PUN1, Protein PUN1, Saccharomyces cerevisiae

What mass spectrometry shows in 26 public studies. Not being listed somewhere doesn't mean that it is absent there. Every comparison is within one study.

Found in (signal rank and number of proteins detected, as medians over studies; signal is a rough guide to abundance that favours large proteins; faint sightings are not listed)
cultured cells  rank 2100 of 3500 (22 studies, middle half 1700 to 2400)

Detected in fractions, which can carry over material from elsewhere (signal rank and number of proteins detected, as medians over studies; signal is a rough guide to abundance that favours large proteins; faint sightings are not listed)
cultured cells, 12,000 g pellet  rank 860 of 3600 (1 study)
cultured cells, carbonate-washed membranes  rank 790 of 2900 (1 study)

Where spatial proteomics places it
plasma membrane  yeast cells

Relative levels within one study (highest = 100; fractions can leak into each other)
fractions of cultured cells: carbonate-washed membranes 100, ER membranes, Rtn1 immunoisolation 70, crude membranes 48, whole 21
fractions of cultured cells: 12,000 g pellet 100, 6,000 g pellet 71, 24,000 g pellet 59, 3,000 g pellet 42, down to 1,000 g pellet 41

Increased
tunicamycin (4 h) vs untreated [wild-type Saccharomyces cerevisiae cells grown in SCD medium]: 7.5-fold (n=4)
tunicamycin (2 h) vs untreated [wild-type Saccharomyces cerevisiae cells grown in SCD medium]: 1.9-fold (n=4)
rpn4 deletion vs wild type, both untreated [wild-type Saccharomyces cerevisiae cells grown in SCD medium]: 1.6-fold (n=4)
tunicamycin (4 h) vs untreated, in rpn4 deletion cells [wild-type Saccharomyces cerevisiae cells grown in SCD medium]: 2.9-fold (n=4)
30 min recovery vs YPE growth, wild type [Saccharomyces cerevisiae cells]: 1.8-fold (n=3)
2 h recovery vs YPE growth, wild type [Saccharomyces cerevisiae cells]: 2.4-fold (n=3)
rrp6 deletion vs wild type, both naive [Saccharomyces cerevisiae BY4741 rrp6 deletion cells vs Saccharomyces cerevisiae BY4741 wild-type cells]: 1.5-fold (n=4)
8 mM DTT (2 h) vs untreated [whole-cell homogenate of Saccharomyces cerevisiae (strain SSY122) cells grown in SCD medium]: 3.1-fold (n=3)
2 ug/ml tunicamycin (3 h) vs untreated [whole-cell homogenate of Saccharomyces cerevisiae (strain SSY122) cells grown in SCD medium]: 5.5-fold (n=3)
prior heat shock vs no heat shock, 1 h glucose starvation [haploid Saccharomyces cerevisiae cells grown in SCD medium]: 2-fold (n=4)
prior heat shock vs no heat shock, 20 h glucose starvation [haploid Saccharomyces cerevisiae cells grown in SCD medium]: 2.2-fold (n=4)
vps1 deletion vs wild type [vacuoles isolated from Saccharomyces cerevisiae cells]: 3.6-fold (n=3)

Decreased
nitrogen limitation (C/N 50) vs carbon limitation [Saccharomyces cerevisiae chemostat cultures at dilution rate 0.2 per hour]: 1.3-fold (n=2)
desiccated and rehydrated soluble fraction vs total lysate [clarified lysate of Saccharomyces cerevisiae BY4742 cells from log-phase culture]: 11-fold (n=3)